== Streptococcus pneumoniae strain 947 proteome: galactose-containing RPMI versus serum ==

Streptococcus pneumoniae strain 947 was grown in serum or in chemically defined RPMI with 0.5% galactose, a sugar abundant in host glycans. Serum cultures were started at higher density and incubated for 2 h, whereas RPMI cultures were grown from low density to early exponential phase. Whole-cell proteins were quantified by SWATH mass spectrometry.

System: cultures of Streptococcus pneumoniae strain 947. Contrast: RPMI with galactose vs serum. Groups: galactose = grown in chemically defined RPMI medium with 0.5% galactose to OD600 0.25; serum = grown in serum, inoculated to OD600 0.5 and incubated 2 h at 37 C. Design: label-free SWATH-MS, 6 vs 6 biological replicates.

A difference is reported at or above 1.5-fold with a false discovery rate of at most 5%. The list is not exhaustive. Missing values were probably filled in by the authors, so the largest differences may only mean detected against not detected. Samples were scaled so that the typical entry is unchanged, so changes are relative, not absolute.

Of 1023 proteins compared, 169 were higher and 169 lower in “galactose” than in “serum”.

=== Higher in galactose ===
Gene or accession,Protein,Fold,Replicates agreeing,q
adhE,Aldehyde-alcohol dehydrogenase,13x,6/6,1e-10
WP_127820906.1,helicase-exonuclease AddAB subunit AddA,9.4x,6/6,1e-06
WP_000047000.1,galactokinase,7.8x,6/6,1e-10
WP_001274000.1,30S ribosomal protein S20,7.6x,6/6,0.003
galT,Galactose-1-phosphate uridylyltransferase,7x,6/6,7e-09
WP_000766087.1,50S ribosomal protein L15,6.5x,6/6,0.005
WP_000845290.1,formate--tetrahydrofolate ligase,5.6x,6/6,1e-09
WP_001050311.1,23S rRNA (uracil(1939)-C(5))-methyltransferase RlmD,4.8x,6/6,2e-05
WP_001156541.1,UDP-glucose 4-epimerase GalE,4.8x,6/6,6e-07
WP_000805601.1,5-(carboxyamino)imidazole ribonucleotide mutase,4.7x,6/6,2e-07
WP_012386583.1,phosphoribosylaminoimidazolesuccinocarboxamide synthase,4.6x,6/6,2e-06
WP_000649161.1,alcohol dehydrogenase AdhP,4.5x,6/6,1e-06
WP_001843998.1,carbonic anhydrase,4.3x,6/6,3e-05
WP_000268761.1,30S ribosomal protein S16,4.2x,6/6,0.0003
psaA,Manganese ABC transporter substrate-binding lipoprotein PsaA,4.1x,6/6,7e-05
ilvC,Ketol-acid reductoisomerase (NADP(+)),4x,6/6,3e-06
WP_001044624.1,50S ribosomal protein L13,3.9x,6/6,0.005
WP_000022815.1,phosphopyruvate hydratase,3.9x,6/6,0.0005
WP_000364990.1,YneF family protein,3.8x,6/6,0.03
WP_000748875.1,peptide ABC transporter substrate-binding protein,3.8x,6/6,2e-05
WP_000068050.1,F0F1 ATP synthase subunit epsilon,3.7x,6/6,0.01
WP_000259249.1,glutaredoxin-like protein NrdH,3.7x,6/6,5e-05
WP_000359036.1,F0F1 ATP synthase subunit delta,3.6x,6/6,0.02
WP_000542472.1,aspartate-semialdehyde dehydrogenase,3.6x,6/6,7e-07
WP_001284128.1,phosphopantothenoylcysteine decarboxylase,3.5x,6/6,7e-06
WP_000029272.1,galactose-6-phosphate isomerase subunit LacA,3.5x,6/6,7e-05
WP_001808720.1,DNA-directed RNA polymerase subunit delta,3.5x,6/6,0.01
WP_001096743.1,phosphoglycerate kinase,3.4x,6/6,7e-05
WP_000121618.1,4-hydroxy-tetrahydrodipicolinate synthase,3.4x,6/6,3e-06
WP_001844277.1,DUF969 domain-containing protein,3.3x,6/6,1e-05
WP_001808467.1,cell division regulator GpsB,3.3x,6/6,0.001
WP_001284639.1,HU family DNA-binding protein,3.2x,6/6,1e-05
xpt,Xanthine phosphoribosyltransferase,3.2x,6/6,2e-05
WP_000256028.1,thiol peroxidase,3.2x,6/6,0.01
WP_000099025.1,5-(carboxyamino)imidazole ribonucleotide synthase,3.1x,6/6,3e-05
WP_001216910.1,galactose-6-phosphate isomerase subunit LacB,3x,6/6,0.01
WP_000048055.1,30S ribosomal protein S21,3x,6/6,0.05
WP_000857562.1,YlxR family protein,2.9x,6/6,0.02
WP_001085675.1,50S ribosomal protein L1,2.9x,6/6,5e-06
WP_000742232.1,peptide ABC transporter substrate-binding protein,2.9x,6/6,7e-08
WP_001030031.1,rhodanese-related sulfurtransferase,2.9x,6/6,4e-05
WP_000167081.1,bifunctional phosphoribosylaminoimidazolecarboxamide formyltransferase/IMP cyclohydrolase,2.8x,6/6,2e-06
WP_000260666.1,type I glyceraldehyde-3-phosphate dehydrogenase,2.8x,6/6,7e-05
WP_000212522.1,LacI family DNA-binding transcriptional regulator,2.8x,6/6,3e-05
WP_001001621.1,30S ribosomal protein S1,2.7x,6/6,5e-06
WP_000699369.1,pyroglutamyl-peptidase I,2.7x,6/6,4e-06
WP_127820895.1,LPXTG cell wall anchor domain-containing protein,2.7x,6/6,0.0002
gmk,Guanylate kinase,2.6x,6/6,3e-05
WP_000229856.1,DNA starvation/stationary phase protection protein,2.6x,6/6,0.01
WP_000159554.1,ABC transporter ATP-binding protein,2.6x,6/6,8e-06
WP_000747993.1,aspartate--ammonia ligase,2.6x,6/6,2e-05
WP_000782680.1,adaptor protein MecA,2.5x,6/6,0.005
WP_001040724.1,elongation factor Tu,2.5x,6/6,8e-06
WP_050101952.1,TRZ/ATZ family protein,2.5x,6/6,0.0001
nox,NADH oxidase,2.5x,6/6,0.0009
WP_001288289.1,pyruvate formate lyase-activating protein,2.4x,6/6,2e-06
WP_001102216.1,proteinase,2.4x,6/6,0.004
WP_000073428.1,IMP dehydrogenase,2.4x,6/6,0.0001
guaA,GMP synthase [glutamine-hydrolyzing],2.4x,6/6,7e-06
WP_000002996.1,UMP kinase,2.4x,6/6,6e-05
WP_001061591.1,alkylphosphonate utilization protein,2.4x,6/6,0.03
WP_000222616.1,response regulator transcription factor,2.4x,6/6,0.04
WP_000638502.1,2-C-methyl-D-erythritol 4-phosphate cytidylyltransferase,2.4x,6/6,7e-05
WP_000759902.1,ABC transporter permease,2.4x,6/6,7e-06
WP_000204727.1,L-lactate dehydrogenase,2.3x,6/6,0.008
WP_000884246.1,serine--tRNA ligase,2.3x,6/6,3e-06
WP_000031973.1,cystathionine gamma-synthase,2.3x,6/6,0.003
WP_000290417.1,50S ribosomal protein L32,2.3x,6/6,0.002
macP,Penicillin-binding protein 2a activator MacP,2.3x,6/6,0.002
WP_000794778.1,bifunctional hydroxymethylpyrimidine kinase/phosphomethylpyrimidine kinase,2.3x,6/6,0.002
WP_000595758.1,hypothetical protein,2.2x,6/6,0.004
WP_001122712.1,homoserine O-succinyltransferase,2.2x,5/6,0.03
tsaD,tRNA N6-adenosine threonylcarbamoyltransferase,2.2x,6/6,0.001
WP_000763464.1,Cof-type HAD-IIB family hydrolase,2.2x,6/6,0.002
WP_001151381.1,shikimate kinase,2.2x,6/6,0.009
amiF,Oligopeptide transport ATP-binding protein AmiF,2.1x,6/6,7e-06
WP_001219427.1,glycosyltransferase family 4 protein,2.1x,6/6,0.004
WP_000038616.1,hypothetical protein,2.1x,6/6,0.02
WP_000136326.1,heavy metal translocating P-type ATPase,2.1x,6/6,0.04
WP_000220633.1,amidophosphoribosyltransferase,2.1x,6/6,0.003
SPP_0289,UPF0210 protein SPP_0289,2.1x,6/6,0.004
WP_000219018.1,branched-chain amino acid aminotransferase,2.1x,6/6,0.0001
WP_000036043.1,manganese-dependent inorganic pyrophosphatase,2.1x,6/6,0.007
WP_000026645.1,Na/Pi cotransporter family protein,2.1x,6/6,0.007
WP_000451369.1,class 1b ribonucleoside-diphosphate reductase subunit beta,2.1x,6/6,0.001
ply,Pneumolysin,2.1x,6/6,3e-05
WP_001130036.1,hypothetical protein,2.1x,6/6,0.01
purM,Phosphoribosylformylglycinamidine cyclo-ligase,2.1x,6/6,0.002
WP_000021975.1,PTS mannose transporter subunit IIAB,2.1x,6/6,2e-05
WP_000046031.1,nucleotide exchange factor GrpE,2.1x,6/6,0.0002
WP_000759185.1,amino acid ABC transporter substrate-binding protein,2.1x,6/6,0.0002
WP_000136861.1,PTS mannose/fructose/sorbose transporter family subunit IID,2.1x,6/6,0.0007
WP_127820890.1,2-amino-4-hydroxy-6-hydroxymethyldihydropteridine diphosphokinase,2.1x,6/6,0.002
WP_000692438.1,homoserine kinase,2.1x,6/6,0.003
WP_000109141.1,50S ribosomal protein L21,2x,6/6,0.02
WP_001042500.1,N-acetylmuramoyl-L-alanine amidase family protein,2x,6/6,0.02
WP_000062219.1,ABC transporter ATP-binding protein,2x,6/6,0.0006
WP_000159176.1,transcription repressor NadR,2x,6/6,0.03
dapH,"2,3,4,5-tetrahydropyridine-2,6-dicarboxylate N-acetyltransferase",2x,6/6,1e-05
WP_000405821.1,N-acetyltransferase,2x,6/6,0.01
WP_001813565.1,3-phosphoshikimate 1-carboxyvinyltransferase,2x,6/6,0.0002
WP_000348122.1,aquaporin family protein,2x,6/6,0.01
WP_001142507.1,polysaccharide biosynthesis tyrosine autokinase CpsD,2x,6/6,0.004
WP_000245505.1,30S ribosomal protein S8,2x,6/6,0.0009
WP_001227083.1,UDP-N-acetylglucosamine 1-carboxyvinyltransferase,2x,6/6,0.009
tmk,Thymidylate kinase,1.9x,6/6,0.003
WP_001040907.1,hypothetical protein,1.9x,6/6,0.01
WP_001234902.1,rRNA pseudouridine synthase,1.9x,6/6,0.04
WP_000892185.1,hypoxanthine phosphoribosyltransferase,1.9x,6/6,0.01
WP_001262223.1,ribosome recycling factor,1.9x,6/6,0.002
WP_000916509.1,50S ribosomal protein L27,1.9x,6/6,0.03
WP_000619143.1,metal ABC transporter ATP-binding protein,1.9x,6/6,0.003
WP_000199540.1,NADP-specific glutamate dehydrogenase,1.9x,6/6,0.0001
WP_000915928.1,NAD(P)H-dependent oxidoreductase,1.9x,6/6,0.0009
WP_000578434.1,multidrug MFS transporter,1.9x,6/6,0.03
WP_000891772.1,amino acid ABC transporter ATP-binding protein,1.9x,6/6,0.007
WP_000361173.1,phosphoribosylformylglycinamidine synthase,1.8x,6/6,0.0001
WP_000423418.1,GNAT family N-acetyltransferase,1.8x,6/6,0.02
WP_000699488.1,phosphopantothenate--cysteine ligase,1.8x,6/6,0.01
WP_000575519.1,serine hydroxymethyltransferase,1.8x,6/6,0.0007
WP_000610745.1,adenylosuccinate lyase,1.8x,6/6,0.003
WP_001287278.1,50S ribosomal protein L10,1.8x,6/6,0.0002
WP_000177175.1,threonine synthase,1.8x,6/6,0.004
WP_000764364.1,carboxynorspermidine decarboxylase,1.8x,6/6,0.03
aroE,Shikimate dehydrogenase (NADP(+)),1.8x,6/6,0.02
WP_000726146.1,ABC transporter substrate-binding protein,1.8x,6/6,0.0003
WP_000088777.1,saccharopine dehydrogenase family protein,1.8x,6/6,0.002
WP_000146947.1,phosphocarrier protein HPr,1.8x,6/6,0.005
WP_000137358.1,dihydroxy-acid dehydratase,1.7x,6/6,0.002
WP_000887731.1,cysteine desulfurase,1.7x,6/6,0.005
SPCG_2061,N-acetyldiaminopimelate deacetylase,1.7x,6/6,0.002
WP_001068669.1,50S ribosomal protein L19,1.7x,6/6,0.02
WP_000083614.1,hypothetical protein,1.7x,6/6,0.03
WP_001844398.1,helix-turn-helix domain-containing protein,1.7x,6/6,0.01
WP_000869675.1,aspartate kinase,1.7x,6/6,4e-05
WP_000103697.1,ABC transporter permease,1.7x,6/6,0.02
SP_1565,Putative gluconeogenesis factor,1.7x,6/6,0.04
cmk,Cytidylate kinase,1.7x,6/6,0.003
WP_000160197.1,50S ribosomal protein L3,1.7x,6/6,0.02
WP_000465397.1,preprotein translocase subunit SecY,1.7x,6/6,0.04
WP_000763052.1,3-oxoacyl-[acyl-carrier-protein] reductase,1.7x,6/6,0.02
WP_000818203.1,peptide-methionine (R)-S-oxide reductase,1.7x,6/6,0.001
WP_001126993.1,tryptophan synthase subunit alpha,1.7x,6/6,0.03
WP_000090347.1,elongation factor G,1.7x,6/6,0.002
WP_000573197.1,,1.7x,6/6,0.02
argS,Arginine--tRNA ligase,1.7x,6/6,0.0004
WP_001196961.1,50S ribosomal protein L7/L12,1.6x,6/6,0.03
WP_000362438.1,chorismate mutase,1.6x,6/6,0.04
WP_001242285.1,anaerobic ribonucleoside-triphosphate reductase,1.6x,6/6,0.004
dnaK,Chaperone protein DnaK,1.6x,5/6,0.02
WP_000087873.1,30S ribosomal protein S7,1.6x,6/6,0.002
WP_000859856.1,multidrug efflux ABC transporter subunit PatB,1.6x,6/6,0.01
WP_001188205.1,16S rRNA (uracil(1498)-N(3))-methyltransferase,1.6x,6/6,0.008
WP_000040907.1,aminopeptidase P family protein,1.6x,6/6,0.009
WP_001207696.1,ribosome biogenesis GTPase Der,1.6x,6/6,0.02
WP_000856512.1,diaminopimelate decarboxylase,1.6x,6/6,0.003
WP_000085660.1,methionine ABC transporter ATP-binding protein,1.6x,6/6,0.003
WP_001050235.1,Mur ligase family protein,1.6x,6/6,0.04
WP_000167622.1,[acyl-carrier-protein] S-malonyltransferase,1.6x,6/6,0.002
WP_000940730.1,GTP-sensing pleiotropic transcriptional regulator CodY,1.6x,6/6,0.03
WP_000440801.1,30S ribosomal protein S17,1.6x,5/6,0.02
WP_000864059.1,3-deoxy-7-phosphoheptulonate synthase,1.6x,6/6,0.0004
WP_001229139.1,tagatose-bisphosphate aldolase,1.6x,6/6,0.02
WP_001099502.1,"6,7-dimethyl-8-ribityllumazine synthase",1.5x,6/6,0.004
WP_000166475.1,response regulator transcription factor,1.5x,6/6,0.03
WP_000334277.1,glutamine--fructose-6-phosphate transaminase (isomerizing),1.5x,6/6,0.004
WP_000230664.1,3-deoxy-7-phosphoheptulonate synthase,1.5x,5/6,0.01
WP_000958770.1,ATP-binding cassette domain-containing protein,1.5x,6/6,0.0008
WP_000013542.1,50S ribosomal protein L5,1.5x,6/6,0.05

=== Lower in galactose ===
Id,Protein,Fold,Replicates agreeing,q
WP_000932661.1,hypothetical protein,34x,5/6,0.001
WP_001269474.1,metal ABC transporter ATP-binding protein,9.1x,6/6,8e-07
WP_000744835.1,PLP-dependent aminotransferase family protein,8.6x,6/6,9e-07
WP_000109957.1,CsbD family protein,7.4x,6/6,0.0009
WP_000013420.1,carbamate kinase,7.2x,6/6,2e-09
WP_000395924.1,type 1 glycerol-3-phosphate oxidase,6.6x,6/6,6e-09
WP_000156967.1,PTS system mannose/fructose/N-acetylgalactosamine-transporter subunit IIB,5.8x,6/6,7e-06
WP_000094623.1,arginine deiminase,5.3x,6/6,2e-08
WP_001232816.1,LPXTG-anchored pullulanase SpuA,5.2x,6/6,4e-08
WP_000679924.1,YSIRK-type signal peptide-containing protein,5.2x,6/6,3e-08
WP_127820913.1,YSIRK-type signal peptide-containing protein,5x,6/6,3e-08
WP_001024075.1,response regulator transcription factor,5x,6/6,0.003
SP_0092,Carbohydrate ABC transporter substrate-binding protein,5x,6/6,2e-08
WP_000185363.1,ornithine carbamoyltransferase,4.8x,6/6,1e-08
WP_127820907.1,glycogen synthase GlgA,4.8x,6/6,3e-08
WP_000076479.1,CoA-binding protein,4.6x,6/6,3e-06
WP_000974746.1,superoxide dismutase,4.4x,6/6,4e-06
WP_000672121.1,carbohydrate ABC transporter substrate-binding protein,4.3x,6/6,2e-07
WP_001209588.1,glutathione-disulfide reductase,4.3x,6/6,2e-05
WP_000705069.1,recombination regulator RecX,4.3x,6/6,0.0005
WP_001156802.1,alpha-glucosidase,4.3x,6/6,5e-07
WP_000120569.1,PTS beta-glucoside transporter subunit EIIBCA,4.3x,6/6,0.001
WP_000076776.1,glycerol kinase,4.1x,6/6,5e-06
WP_000701427.1,PTS fructose transporter subunit IIC,4.1x,6/6,6e-06
WP_000994487.1,DUF1828 domain-containing protein,3.9x,6/6,0.004
WP_000943510.1,glycoside hydrolase family 1 protein,3.9x,6/6,4e-05
WP_127820916.1,extracellular solute-binding protein,3.9x,6/6,5e-06
WP_000241719.1,Gfo/Idh/MocA family oxidoreductase,3.8x,6/6,0.001
WP_000640782.1,1-phosphofructokinase,3.5x,6/6,2e-05
WP_001290378.1,YfcC family protein,3.5x,6/6,0.008
WP_000221713.1,bifunctional hydroxymethylpyrimidine kinase/phosphomethylpyrimidine kinase,3.5x,6/6,2e-06
WP_000920643.1,DeoR/GlpR transcriptional regulator,3.5x,6/6,0.0001
WP_000248305.1,glycyl radical protein,3.5x,5/6,0.02
WP_000767195.1,DUF1827 family protein,3.4x,6/6,5e-06
WP_000219356.1,ABC transporter ATP-binding protein,3.4x,6/6,0.01
WP_000571283.1,ABC transporter ATP-binding protein,3.4x,6/6,1e-06
WP_000185367.1,hypothetical protein,3.4x,6/6,0.007
WP_001048153.1,signal peptidase I,3.4x,6/6,0.003
WP_000263078.1,glycoside hydrolase family 125 protein,3.4x,6/6,2e-05
WP_000671373.1,fibronectin-binding SSURE repeat adhesin PavB,3.3x,6/6,0.0007
WP_000686966.1,Sapep family Mn(2+)-dependent dipeptidase,3.3x,6/6,2e-05
WP_001152992.1,DNA gyrase subunit A,3.3x,6/6,0.01
WP_001029580.1,thioredoxin,3.3x,6/6,1e-05
WP_000120709.1,L-lactate oxidase,3.3x,6/6,1e-06
WP_000795130.1,acetylxylan esterase,3.2x,6/6,3e-05
WP_000858246.1,siderophore ABC transporter substrate-binding protein,3.2x,6/6,2e-05
WP_000687070.1,glucose-1-phosphate adenylyltransferase subunit GlgD,3.2x,6/6,9e-07
WP_000998307.1,peptide-methionine (R)-S-oxide reductase,3.1x,6/6,0.003
WP_000205157.1,peptide cleavage/export ABC transporter BlpA,3.1x,6/6,9e-06
WP_000502558.1,glycoside hydrolase family 32 protein,3.1x,6/6,0.0008
WP_000691263.1,ROK family protein,3x,6/6,0.004
glgC,Glucose-1-phosphate adenylyltransferase,3x,6/6,5e-06
WP_001269466.1,aldo/keto reductase family oxidoreductase,2.9x,6/6,0.003
WP_000039649.1,NAD(P)H-dependent oxidoreductase,2.9x,6/6,5e-06
WP_000570244.1,DUF4649 family protein,2.9x,6/6,0.002
WP_000182971.1,ABC transporter permease/substrate-binding protein,2.8x,6/6,3e-06
WP_000222983.1,ROK family protein,2.8x,6/6,0.0002
WP_001282958.1,tRNA 2-thiouridine(34) synthase MnmA,2.8x,6/6,4e-06
WP_000078473.1,N-acetylmannosamine-6-phosphate 2-epimerase,2.7x,6/6,2e-05
WP_000864619.1,glucosamine-6-phosphate deaminase,2.7x,6/6,1e-05
WP_000747289.1,4-alpha-glucanotransferase,2.6x,6/6,4e-05
WP_000082889.1,polyketide cyclase,2.6x,5/6,0.03
WP_001843933.1,hypothetical protein,2.6x,6/6,0.008
WP_000118079.1,hypothetical protein,2.6x,6/6,0.0007
WP_000283081.1,type I pullulanase,2.6x,6/6,0.004
WP_000119153.1,GntR family transcriptional regulator,2.6x,6/6,5e-05
WP_000731918.1,peptidylprolyl isomerase,2.6x,6/6,0.002
comB,Transport protein ComB,2.6x,6/6,0.02
WP_001279131.1,ABC transporter ATP-binding protein,2.6x,6/6,0.03
WP_000590733.1,ABC-F family ATP-binding cassette domain-containing protein,2.5x,6/6,0.01
WP_000638789.1,copper homeostasis protein CutC,2.5x,6/6,4e-05
WP_001134457.1,N-acetylglucosamine-6-phosphate deacetylase,2.5x,6/6,9e-05
WP_000510591.1,Asp23/Gls24 family envelope stress response protein,2.5x,5/6,0.01
WP_000031825.1,recombinase family protein,2.5x,6/6,0.01
WP_000451584.1,phosphate acetyltransferase,2.5x,6/6,1e-06
WP_001813611.1,ABC transporter ATP-binding protein,2.4x,6/6,5e-06
WP_000432779.1,alpha-mannosidase,2.4x,6/6,3e-05
WP_000795204.1,YSIRK-type signal peptide-containing protein,2.4x,6/6,5e-05
WP_000752700.1,dihydrolipoamide acetyltransferase,2.4x,6/6,6e-06
WP_000919866.1,D-alanyl-lipoteichoic acid biosynthesis protein DltD,2.4x,6/6,0.004
WP_000209199.1,glutamyl aminopeptidase,2.4x,6/6,0.0002
WP_000238265.1,GntR family transcriptional regulator,2.3x,6/6,0.02
WP_001038474.1,transporter substrate-binding domain-containing protein,2.3x,6/6,0.03
WP_000362880.1,sensor histidine kinase,2.3x,6/6,0.0001
WP_000670173.1,nitroreductase family protein,2.3x,6/6,2e-05
WP_000950139.1,glycogen/starch/alpha-glucan family phosphorylase,2.3x,6/6,5e-05
WP_001162941.1,dihydrolipoyl dehydrogenase,2.3x,6/6,3e-06
WP_000986393.1,"transketolase family protein, partial",2.3x,6/6,0.002
WP_012386728.1,DNA polymerase III subunit alpha,2.3x,6/6,0.03
WP_000085022.1,ribulose-phosphate 3-epimerase,2.3x,6/6,2e-05
WP_001844476.1,LacI family DNA-binding transcriptional regulator,2.2x,6/6,2e-05
WP_000809624.1,PTS sugar transporter subunit IIB,2.2x,6/6,0.008
WP_001135651.1,N-acetylmannosamine-6-phosphate 2-epimerase,2.2x,6/6,5e-05
WP_000220953.1,tRNA uridine-5-carboxymethylaminomethyl(34) synthesis enzyme MnmG,2.2x,6/6,3e-05
WP_000815629.1,magnesium transporter CorA family protein,2.2x,6/6,0.003
WP_000697960.1,response regulator transcription factor,2.2x,6/6,0.005
WP_000370271.1,"1,4-alpha-glucan branching protein GlgB",2.2x,6/6,6e-05
accA,Acetyl-coenzyme A carboxylase carboxyl transferase subunit alpha,2.2x,6/6,3e-05
WP_000632768.1,tRNA uridine-5-carboxymethylaminomethyl(34) synthesis GTPase MnmE,2.1x,6/6,0.002
WP_127820896.1,PTS glucose/maltose transporter subunit IIBCA,2.1x,6/6,0.0001
WP_000705304.1,DNA-protecting protein DprA,2.1x,6/6,0.03
WP_000599107.1,ribosome-associated translation inhibitor RaiA,2.1x,6/6,0.0002
WP_000171227.1,"alpha,alpha-phosphotrehalase",2.1x,6/6,0.01
WP_000078846.1,sortase,2.1x,6/6,9e-05
WP_000434643.1,thioredoxin,2.1x,6/6,4e-05
WP_000844520.1,bifunctional biotin--[acetyl-CoA-carboxylase] synthetase/biotin operon repressor,2x,6/6,0.01
WP_000178620.1,PTS system mannose/fructose/N-acetylgalactosamine-transporter subunit IIB,2x,5/6,0.02
WP_000285698.1,transcription antiterminator,2x,6/6,0.05
WP_000255769.1,heat-inducible transcriptional repressor HrcA,2x,6/6,0.004
WP_001140359.1,DUF4299 family protein,2x,6/6,0.004
WP_001812010.1,uracil phosphoribosyltransferase,2x,6/6,6e-06
WP_000278879.1,response regulator transcription factor,2x,6/6,0.001
WP_000095478.1,extracellular solute-binding protein,1.9x,6/6,0.0001
pyrDB,"Dihydroorotate dehydrogenase B (NAD(+)), catalytic subunit",1.9x,6/6,0.002
WP_001032485.1,YSIRK-type signal peptide-containing protein,1.9x,6/6,4e-05
WP_000448724.1,alpha-ketoacid dehydrogenase subunit beta,1.9x,6/6,0.002
WP_000488675.1,acetyl-CoA carboxylase biotin carboxylase subunit,1.9x,6/6,2e-05
WP_001202947.1,pyrimidine-nucleoside phosphorylase,1.9x,6/6,0.01
WP_000866698.1,response regulator transcription factor,1.9x,6/6,0.007
WP_000395431.1,fructose-6-phosphate aldolase,1.9x,6/6,0.006
WP_000668272.1,peptide cleavage/export ABC transporter,1.9x,6/6,0.01
WP_000033099.1,phosphopentomutase,1.9x,6/6,0.0001
WP_000522333.1,signal recognition particle-docking protein FtsY,1.9x,6/6,6e-05
WP_001245377.1,ABC transporter permease,1.9x,6/6,0.0003
WP_000649422.1,galactose mutarotase,1.9x,6/6,0.0005
WP_000229959.1,sn-glycerol-3-phosphate ABC transporter ATP-binding protein UgpC,1.9x,6/6,7e-05
WP_000575207.1,ABC transporter ATP-binding protein,1.9x,6/6,5e-06
WP_000886147.1,A/G-specific adenine glycosylase,1.9x,5/6,0.03
WP_000363054.1,methylenetetrahydrofolate--tRNA-(uracil(54)-C(5))-methyltransferase (FADH(2)-oxidizing) TrmFO,1.8x,6/6,7e-06
WP_000727952.1,foldase PrsA,1.8x,6/6,4e-05
WP_001808536.1,DNA translocase FtsK,1.8x,6/6,0.01
WP_000359341.1,PTS lactose transporter subunit IIBC,1.8x,6/6,0.001
WP_000129715.1,cystathionine beta-lyase,1.8x,6/6,0.004
WP_000521411.1,phosphoglucosamine mutase,1.8x,6/6,0.002
WP_000537365.1,sodium:solute symporter,1.8x,6/6,0.0002
WP_001123793.1,"bifunctional (p)ppGpp synthetase/guanosine-3',5'-bis(diphosphate) 3'-pyrophosphohydrolase",1.8x,6/6,0.03
WP_127820922.1,YSIRK-type signal peptide-containing protein,1.8x,6/6,0.0003
WP_001203672.1,transcriptional repressor NrdR,1.7x,6/6,0.02
WP_000520642.1,response regulator transcription factor,1.7x,6/6,0.007
WP_001229511.1,peptidoglycan bridge formation alanyltransferase MurN,1.7x,5/6,0.02
WP_001002570.1,ABC transporter ATP-binding protein,1.7x,6/6,0.01
WP_000579613.1,XRE family transcriptional regulator,1.7x,6/6,0.004
WP_000649468.1,alcohol dehydrogenase,1.7x,6/6,0.001
WP_000797065.1,Fe-S cluster assembly protein SufB,1.7x,6/6,4e-05
WP_000882517.1,ATP-dependent Clp protease ATP-binding subunit,1.7x,6/6,0.002
WP_001217828.1,glycerol dehydrogenase,1.7x,6/6,0.007
WP_000992855.1,DNA helicase PcrA,1.7x,6/6,0.03
walK,Sensor histidine protein kinase/phosphatase WalK,1.7x,6/6,0.04
WP_000114489.1,Fe-S cluster assembly ATPase SufC,1.6x,6/6,0.0003
WP_001049323.1,adenine phosphoribosyltransferase,1.6x,6/6,0.01
WP_000958925.1,FAD-containing oxidoreductase,1.6x,5/6,0.005
WP_001285232.1,tRNA guanosine(34) transglycosylase Tgt,1.6x,6/6,0.008
WP_001078331.1,PTS lactose/cellobiose transporter subunit IIA,1.6x,6/6,0.02
WP_001227738.1,DUF1002 domain-containing protein,1.6x,6/6,0.0004
WP_000684777.1,hypothetical protein,1.6x,6/6,0.03
WP_000116169.1,UDP-N-acetylenolpyruvoylglucosamine reductase,1.6x,6/6,0.02
WP_001219146.1,response regulator transcription factor,1.6x,6/6,0.0002
WP_000377893.1,energy-coupling factor transporter transmembrane protein EcfT,1.6x,6/6,0.03
WP_000231785.1,M20/M25/M40 family metallo-hydrolase,1.6x,6/6,0.04
WP_000558554.1,ATP synthase F0 subunit B,1.5x,6/6,0.02
WP_000010163.1,ribose-phosphate diphosphokinase,1.5x,6/6,0.0004
WP_000895040.1,DUF948 domain-containing protein,1.5x,6/6,0.03
WP_000671113.1,DEAD/DEAH box helicase,1.5x,6/6,0.02
WP_000850592.1,DEAD/DEAH box helicase,1.5x,6/6,0.04
WP_000272318.1,thioredoxin-disulfide reductase,1.5x,6/6,0.004
WP_000068664.1,30S ribosomal protein S18,1.5x,6/6,0.002
WP_000705419.1,Asp-tRNA(Asn)/Glu-tRNA(Gln) amidotransferase subunit GatC,1.5x,6/6,0.004
WP_001808637.1,metallophosphoesterase,1.5x,6/6,0.03
WP_000199383.1,NADP-dependent glyceraldehyde-3-phosphate dehydrogenase,1.5x,6/6,0.008

Galactose RPMI raises the Leloir enzymes (galactokinase, GalT, GalE), aldehyde-alcohol dehydrogenase, AdhP and several ribosomal proteins. Serum-grown cells have more of the arginine deiminase pathway, glycerol kinase and glycerol-3-phosphate oxidase, glycogen synthase, the pullulanase SpuA and various carbohydrate transporters. Growth history differs between the two conditions, so not every change need be due to the medium alone.